== Heart mitochondrial proteome of Polrmt conditional knockout versus control mice (1 to 159 of 318) ==

POLRMT is the mitochondrial RNA polymerase that transcribes mtDNA, including the ribosomal RNAs, mRNAs and tRNAs needed to make 13 respiratory chain subunits. Its gene was deleted in heart by Cre recombinase acting on floxed alleles, and purified heart mitochondria from end-stage knockouts were compared with floxed controls without Cre.

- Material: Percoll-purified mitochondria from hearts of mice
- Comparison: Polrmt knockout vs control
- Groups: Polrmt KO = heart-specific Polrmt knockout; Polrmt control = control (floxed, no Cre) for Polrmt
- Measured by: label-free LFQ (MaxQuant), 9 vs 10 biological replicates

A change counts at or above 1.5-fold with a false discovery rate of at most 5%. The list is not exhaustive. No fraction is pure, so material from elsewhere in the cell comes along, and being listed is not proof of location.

Of 869 proteins compared, 144 were higher and 174 lower in “Polrmt KO” than in “Polrmt control”.

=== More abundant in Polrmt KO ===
Delta-1-pyrroline-5-carboxylate synthase (Aldh18a1) [Q9Z110]: 160-fold, 9/9 agree; Monofunctional C1-tetrahydrofolate synthase, mitochondrial (Mthfd1l) [Q3V3R1]: 49-fold, 6/6 agree; Phosphoenolpyruvate carboxykinase [GTP], mitochondrial (Pck2) [Q8BH04]: 32-fold, 9/9 agree; Glycine--tRNA ligase (Gars1) [Q9CZD3]: 22-fold, 9/9 agree; Mitochondrial inner membrane m-AAA protease component AFG3L1 (Afg3l1) [Q920A7]: 9.4-fold, 9/9 agree; CCA tRNA nucleotidyltransferase 1, mitochondrial (Trnt1) [Q8K1J6]: 8.7-fold, 9/9 agree; NADH-cytochrome b5 reductase 1 (Cyb5r1) [Q9DB73]: 8.4-fold, 9/9 agree; Mitochondrial 10-formyltetrahydrofolate dehydrogenase (Aldh1l2) [Q8K009]: 5.6-fold, 9/9 agree; Pyrroline-5-carboxylate reductase 2 (Pycr2) [Q922Q4]: 5.5-fold, 9/9 agree; HCLS1-associated protein X-1 (Hax1) [O35387]: 5.4-fold, 9/9 agree; Serine hydroxymethyltransferase, mitochondrial (Shmt2) [Q9CZN7]: 4.6-fold, 9/9 agree; Serine protease HTRA2, mitochondrial (Htra2) [Q9JIY5]: 4.4-fold, 9/9 agree; Calcium-independent phospholipase A2-gamma (Pnpla8) [Q8K1N1]: 4.1-fold, 9/9 agree; Lon protease homolog, mitochondrial (Lonp1) [Q8CGK3]: 4-fold, 9/9 agree; Neurolysin, mitochondrial (Nln) [Q91YP2]: 3.9-fold, 9/9 agree; Macrophage migration inhibitory factor (Mif) [P34884]: 3.8-fold, 9/9 agree; Serine/threonine-protein phosphatase PGAM5, mitochondrial (Pgam5) [Q8BX10]: 3.7-fold, 9/9 agree; Stomatin-like protein 2, mitochondrial (Stoml2) [Q99JB2]: 3.7-fold, 9/9 agree.
Heme A synthase COX15 (Cox15) [Q8BJ03]: 3.5-fold, 8/8 agree; Mitochondrial inner membrane m-AAA protease component paraplegin (Spg7) [Q3ULF4]: 3.3-fold, 9/9 agree; Mitochondrial disaggregase (Clpb) [Q60649]: 3-fold, 9/9 agree; Protein SCO2 homolog, mitochondrial (Sco2) [Q8VCL2]: 3-fold, 9/9 agree; Oligoribonuclease, mitochondrial (Rexo2) [Q9D8S4]: 2.8-fold, 6/6 agree; Mitochondrial import receptor subunit TOM7 homolog (Tomm7) [Q9D173]: 2.8-fold, 6/6 agree; Growth hormone-inducible transmembrane protein (Ghitm) [Q91VC9]: 2.7-fold, 9/9 agree; Iron-sulfur clusters transporter ABCB7, mitochondrial (Abcb7) [Q61102]: 2.7-fold, 9/9 agree; ATP-dependent zinc metalloprotease YME1L1 (Yme1l1) [O88967]: 2.7-fold, 9/9 agree; Transitional endoplasmic reticulum ATPase (Vcp) [Q01853]: 2.6-fold, 7/9 agree; Acyl-coenzyme A thioesterase 2, mitochondrial (Acot2) [Q9QYR9]: 2.6-fold, 9/9 agree; AarF domain-containing protein kinase 1 (Adck1) [Q9D0L4]: 2.6-fold, 9/9 agree; Peptidyl-prolyl cis-trans isomerase A (Ppia) [P17742]: 2.5-fold, 9/9 agree; [Pyruvate dehydrogenase (acetyl-transferring)] kinase isozyme 4, mitochondrial (Pdk4) [O70571]: 2.5-fold, 9/9 agree; Tyrosine--tRNA ligase, mitochondrial (Yars2) [Q8BYL4]: 2.5-fold, 9/9 agree; Medium-chain acyl-CoA ligase ACSF2, mitochondrial (Acsf2) [Q8VCW8]: 2.5-fold, 9/9 agree; ATP-binding cassette sub-family B member 10, mitochondrial (Abcb10) [Q9JI39]: 2.5-fold, 9/9 agree; Transmembrane protein 160 (Tmem160) [Q9D938]: 2.4-fold, 6/6 agree.
LYR motif-containing protein 2 (Lyrm2) [Q8R033]: 2.4-fold, 9/9 agree; Catechol O-methyltransferase domain-containing protein 1 (Comtd1) [Q8BIG7]: 2.4-fold, 9/9 agree; Glycerol kinase (Gk) [Q64516]: 2.4-fold, 9/9 agree; Alanine--tRNA ligase, mitochondrial (Aars2) [Q14CH7]: 2.4-fold, 9/9 agree; ATP synthase mitochondrial F1 complex assembly factor 1 (Atpaf1) [Q811I0]: 2.3-fold, 9/9 agree; Coiled-coil-helix-coiled-coil-helix domain containing 10 (Chchd10) [Q7TNL9]: 2.3-fold, 9/9 agree; RIKEN cDNA 2310061I04 gene (2310061I04Rik) [B8JJ66]: 2.3-fold, 9/9 agree; Succinate dehydrogenase assembly factor 2, mitochondrial (Sdhaf2) [Q8C6I2]: 2.3-fold, 9/9 agree; Mitochondrial inner membrane protein OXA1L (Oxa1l) [Q8BGA9]: 2.3-fold, 9/9 agree; ATP-dependent clpX-like chaperone, mitochondrial (Clpx) [Q9JHS4]: 2.2-fold, 9/9 agree; BolA-like protein 1 (Bola1) [Q9D8S9]: 2.2-fold, 9/9 agree; Mitochondrial inner membrane m-AAA protease component AFG3L2 (Afg3l2) [Q8JZQ2]: 2.2-fold, 9/9 agree; Superoxide dismutase [Cu-Zn] (Sod1) [P08228]: 2.1-fold, 9/9 agree; NADPH:adrenodoxin oxidoreductase, mitochondrial (Fdxr) [Q61578]: 2.1-fold, 9/9 agree; LYR motif-containing protein 9 (Lyrm9) [Q3UN90]: 2.1-fold, 8/8 agree; FAD-linked sulfhydryl oxidase ALR (Gfer) [P56213]: 2.1-fold, 9/9 agree; Protein NipSnap homolog 3B (Nipsnap3b) [Q9CQE1]: 2.1-fold, 9/9 agree; Transmembrane protein 143 (Tmem143) [Q8VD26]: 2.1-fold, 9/9 agree.
SPRY domain-containing protein 4 (Spryd4) [Q91WK1]: 2.1-fold, 9/9 agree; Glutathione S-transferase 3, mitochondrial (Mgst3) [Q9CPU4]: 2.1-fold, 9/9 agree; Calcium uniporter protein, mitochondrial (Mcu) [Q3UMR5]: 2-fold, 9/9 agree; Ras-related protein Rab-10 (Rab10) [P61027]: 2-fold, 8/9 agree; Hexokinase-2 (Hk2) [O08528]: 2-fold, 9/9 agree; Ubiquinol-cytochrome c reductase complex assembly factor 5 (Uqcc5) [Q8C1Q6]: 1.9-fold, 9/9 agree; Succinate--CoA ligase [GDP-forming] subunit beta, mitochondrial (Suclg2) [Q9Z2I8]: 1.9-fold, 9/9 agree; Mitochondrial intermediate peptidase (Mipep) [A6H611]: 1.9-fold, 9/9 agree; Phospholipid hydroperoxide glutathione peroxidase GPX4 (Gpx4) [O70325]: 1.9-fold, 9/9 agree; NFU1 iron-sulfur cluster scaffold homolog, mitochondrial (Nfu1) [Q9QZ23]: 1.9-fold, 9/9 agree; Stress-70 protein, mitochondrial (Hspa9) [P38647]: 1.9-fold, 9/9 agree; Polymerase delta-interacting protein 2 (Poldip2) [Q91VA6]: 1.9-fold, 9/9 agree; GrpE protein homolog 1, mitochondrial (Grpel1) [Q99LP6]: 1.9-fold, 9/9 agree; LETM1 domain-containing protein 1 (Letmd1) [Q924L1]: 1.9-fold, 5/5 agree.

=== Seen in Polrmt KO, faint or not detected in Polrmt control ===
Bifunctional methylenetetrahydrofolate dehydrogenase/cyclohydrolase, mitochondrial (Mthfd2) [P18155]: 9/9 replicates; Adenine nucleotide translocase lysine N-methyltransferase (Antkmt) [Q501J2]: 9/9 replicates; Heme-binding protein 1 (Hebp1) [Q9R257]: 9/9 replicates; Prothymosin alpha (Ptma) [P26350]: 9/9 replicates; Atypical kinase COQ8B, mitochondrial (Coq8b) [Q566J8]: 9/9 replicates; Protein HTATIP2 (Htatip2) [Q9Z2G9]: 9/9 replicates; Apoptosis regulator BAX (Bax) [Q07813]: 8/9 replicates; Magnesium transporter MRS2 homolog, mitochondrial (Mrs2) [Q5NCE8]: 9/9 replicates; Bis(5'-adenosyl)-triphosphatase (Fhit) [O89106]: 8/9 replicates; Mitochondrial inner membrane protease subunit 2 (Immp2l) [Q8BPT6]: 9/9 replicates; Bifunctional coenzyme A synthase (Coasy) [Q9DBL7]: 8/9 replicates; Sterol 26-hydroxylase, mitochondrial (Cyp27a1) [Q9DBG1]: 9/9 replicates; Peroxisomal trans-2-enoyl-CoA reductase (Pecr) [Q99MZ7]: 8/9 replicates.

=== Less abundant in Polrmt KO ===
Large ribosomal subunit protein mL37 (Mrpl37) [Q921S7]: 41-fold, 4/4 agree; Large ribosomal subunit protein uL3m (Mrpl3) [Q99N95]: 19-fold, 4/4 agree; Small ribosomal subunit protein uS9m (Mrps9) [Q9D7N3]: 15-fold, 5/5 agree; Large ribosomal subunit protein mL39 (Mrpl39) [Q9JKF7]: 15-fold, 4/4 agree; Large ribosomal subunit protein uL30m (Mrpl30) [Q9D7N6]: 15-fold, 2/2 agree; Small ribosomal subunit protein mS35 (Mrps35) [Q8BJZ4]: 13-fold, 8/8 agree; Large ribosomal subunit protein uL15m (Mrpl15) [Q9CPR5]: 11-fold, 2/2 agree; Small ribosomal subunit protein uS15m (Mrps15) [Q9DC71]: 11-fold, 2/2 agree; Large ribosomal subunit protein uL14m (Mrpl14) [Q9D1I6]: 11-fold, 3/3 agree; Large ribosomal subunit protein bL9m (Mrpl9) [Q99N94]: 10-fold, 3/3 agree; Small ribosomal subunit protein mS29 (Dap3) [Q9ER88]: 10-fold, 8/8 agree; Large ribosomal subunit protein mL38 (Mrpl38) [Q8K2M0]: 9.6-fold, 3/3 agree; Cytochrome c oxidase subunit 6A2, mitochondrial (Cox6a2) [P43023]: 9.4-fold, 9/9 agree; Small ribosomal subunit protein uS11m (Mrps11) [Q9DCA2]: 9-fold, 5/5 agree; Small ribosomal subunit protein uS5m (Mrps5) [Q99N87]: 8.9-fold, 2/2 agree; Small ribosomal subunit protein mS23 (Mrps23) [Q8VE22]: 8.5-fold, 7/7 agree; Large ribosomal subunit protein uL22m (Mrpl22) [Q8BU88]: 8.4-fold, 5/5 agree; Large ribosomal subunit protein bL28m (Mrpl28) [Q9D1B9]: 8.1-fold, 7/7 agree; SRA stem-loop-interacting RNA-binding protein, mitochondrial (Slirp) [Q9D8T7]: 8.1-fold, 9/9 agree; Large ribosomal subunit protein uL1m (Mrpl1) [Q99N96]: 7.8-fold, 9/9 agree; Small ribosomal subunit protein mS33 (Mrps33) [Q9D2R8]: 7.8-fold, 2/2 agree.
Small ribosomal subunit protein mS25 (Mrps25) [Q9D125]: 7.6-fold, 2/2 agree; Large ribosomal subunit protein uL16m (Mrpl16) [Q99N93]: 7.2-fold, 5/5 agree; Large ribosomal subunit protein bL19m (Mrpl19) [Q9D338]: 7-fold, 8/8 agree; Cytochrome c oxidase subunit 7C, mitochondrial (Cox7c) [P17665]: 6.9-fold, 9/9 agree; Large ribosomal subunit protein mL40 (Mrpl40) [Q9Z2Q5]: 6.6-fold, 8/8 agree; NADH dehydrogenase [ubiquinone] iron-sulfur protein 5 (Ndufs5) [Q99LY9]: 6.3-fold, 9/9 agree; NADH dehydrogenase [ubiquinone] 1 alpha subcomplex subunit 2 (Ndufa2) [Q9CQ75]: 6.1-fold, 9/9 agree; Large ribosomal subunit protein mL65 (Mrps30) [Q9D0G0]: 5.8-fold, 9/9 agree; NADH dehydrogenase [ubiquinone] 1 beta subcomplex subunit 6 (Ndufb6) [Q3UIU2]: 5.8-fold, 9/9 agree; Cytochrome c oxidase subunit 7A1, mitochondrial (Cox7a1) [P56392]: 5.8-fold, 9/9 agree; Large ribosomal subunit protein bL34m (Mrpl34) [Q99N91]: 5.7-fold, 5/5 agree; Small ribosomal subunit protein mS31 (Mrps31) [Q61733]: 5.6-fold, 9/9 agree; Cytochrome c oxidase subunit 6B1 (Cox6b1) [P56391]: 5.6-fold, 9/9 agree; Spectrin alpha chain, non-erythrocytic 1 (Sptan1) [A3KGU7]: 5.5-fold, 8/8 agree; Cytochrome c oxidase subunit 8B, mitochondrial (Cox8b) [P48772]: 5.5-fold, 9/9 agree; NADH dehydrogenase [ubiquinone] 1 alpha subcomplex subunit 7 (Ndufa7) [Q9Z1P6]: 5.4-fold, 9/9 agree; NADH dehydrogenase [ubiquinone] 1 beta subcomplex subunit 3 (Ndufb3) [Q9CQZ6]: 5.3-fold, 9/9 agree; Small ribosomal subunit protein mS39 (Ptcd3) [Q14C51]: 5.1-fold, 7/7 agree; NADH dehydrogenase [ubiquinone] 1 beta subcomplex subunit 2, mitochondrial (Ndufb2) [Q9CPU2]: 5-fold, 5/5 agree; Leucine-rich PPR motif-containing protein, mitochondrial (Lrpprc) [Q6PB66]: 5-fold, 9/9 agree; Cytochrome c oxidase subunit 6C (Cox6c) [Q9CPQ1]: 4.9-fold, 9/9 agree.
Large ribosomal subunit protein uL24m (Mrpl24) [Q9CQ06]: 4.9-fold, 8/8 agree; Cytochrome c oxidase subunit 5B, mitochondrial (Cox5b) [P19536]: 4.8-fold, 9/9 agree; NADH dehydrogenase [ubiquinone] 1 beta subcomplex subunit 9 (Ndufb9) [Q9CQJ8]: 4.7-fold, 9/9 agree; Large ribosomal subunit protein mL46 (Mrpl46) [Q9EQI8]: 4.6-fold, 8/8 agree; NADH dehydrogenase [ubiquinone] 1 alpha subcomplex subunit 12 (Ndufa12) [Q7TMF3]: 4.6-fold, 9/9 agree; NADH dehydrogenase [ubiquinone] 1 beta subcomplex subunit 7 (Ndufb7) [Q9CR61]: 4.6-fold, 9/9 agree; Small ribosomal subunit protein uS2m (Mrps2) [Q924T2]: 4.5-fold, 4/4 agree; Large ribosomal subunit protein uL4m (Mrpl4) [Q9DCU6]: 4.5-fold, 2/2 agree; Large ribosomal subunit protein mL50 (Mrpl50) [Q8VDT9]: 4.4-fold, 3/3 agree; NADH dehydrogenase [ubiquinone] flavoprotein 1, mitochondrial (Ndufv1) [Q91YT0]: 4.4-fold, 9/9 agree; NADH dehydrogenase [ubiquinone] 1 beta subcomplex subunit 4 (Ndufb4) [Q9CQC7]: 4.4-fold, 9/9 agree; Large ribosomal subunit protein mL44 (Mrpl44) [Q9CY73]: 4.3-fold, 4/4 agree; ATP synthase F(0) complex subunit 8 (Mtatp8) [P03930]: 4.3-fold, 5/5 agree; NADH dehydrogenase [ubiquinone] 1 alpha subcomplex subunit 1 (Ndufa1) [O35683]: 4.2-fold, 3/3 agree; NADH dehydrogenase [ubiquinone] 1 alpha subcomplex subunit 6 (Ndufa6) [Q9CQZ5]: 4.2-fold, 9/9 agree; NADH-ubiquinone oxidoreductase 75 kDa subunit, mitochondrial (Ndufs1) [Q91VD9]: 4.2-fold, 9/9 agree; Large ribosomal subunit protein bL33m (Mrpl33) [Q9CQP0]: 4.2-fold, 3/3 agree; NADH dehydrogenase [ubiquinone] iron-sulfur protein 4, mitochondrial (Ndufs4) [Q9CXZ1]: 4.2-fold, 9/9 agree; NADH dehydrogenase [ubiquinone] iron-sulfur protein 8, mitochondrial (Ndufs8) [Q8K3J1]: 4.1-fold, 9/9 agree; Fibrillin-1 (Fbn1) [Q61554]: 4.1-fold, 3/3 agree; Large ribosomal subunit protein bL21m (Mrpl21) [Q9D1N9]: 4-fold, 7/7 agree.
NADH dehydrogenase [ubiquinone] 1 alpha subcomplex subunit 10, mitochondrial (Ndufa10) [Q99LC3]: 3.9-fold, 9/9 agree; Large ribosomal subunit protein uL29m (Mrpl47) [Q8K2Y7]: 3.9-fold, 9/9 agree; ATP synthase F(0) complex subunit j, mitochondrial (Atp5mj) [P56379]: 3.9-fold, 4/4 agree; Large ribosomal subunit protein mL62 (Mrpl58) [Q8R035]: 3.9-fold, 7/7 agree; NADH dehydrogenase [ubiquinone] flavoprotein 2, mitochondrial (Ndufv2) [Q9D6J6]: 3.9-fold, 9/9 agree.

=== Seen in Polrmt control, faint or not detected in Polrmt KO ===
Small ribosomal subunit protein uS7m (Mrps7) [Q80X85]: 10/10 replicates; Large ribosomal subunit protein mL45 (Mrpl45) [Q9D0Q7]: 10/10 replicates; Large ribosomal subunit protein bL27m (Mrpl27) [Q99N92]: 10/10 replicates; Large ribosomal subunit protein bL17m (Mrpl17) [Q9D8P4]: 10/10 replicates; Small ribosomal subunit protein bS21m (Mrps21) [P58059]: 10/10 replicates; Small ribosomal subunit protein uS14m (Mrps14) [Q9CR88]: 10/10 replicates; Large ribosomal subunit protein mL51 (Mrpl51) [Q9CPY1]: 8/10 replicates; Large ribosomal subunit protein uL18m (Mrpl18) [Q9CQL5]: 10/10 replicates; Large ribosomal subunit protein mL66 (Mrps18a) [Q99N85]: 10/10 replicates; Protein phosphatase Mn(2+)-dependent 1K (Ppm1k) [Q8BXN7]: 10/10 replicates.

Mitochondrial ribosomal proteins dominate the decreases, as expected when the ribosomal RNAs that scaffold the mitoribosome are no longer transcribed; complex I and IV subunits also fall. Increases centre on the mitochondrial one-carbon and proline pathways (Mthfd1l, Mthfd2, Shmt2, Aldh1l2, Aldh18a1, Pycr2) and on proteases and stress proteins such as Lonp1, Htra2, Clpb and Spg7. Very large folds, such as that for Aldh18a1, partly reflect imputation for proteins barely detected in controls.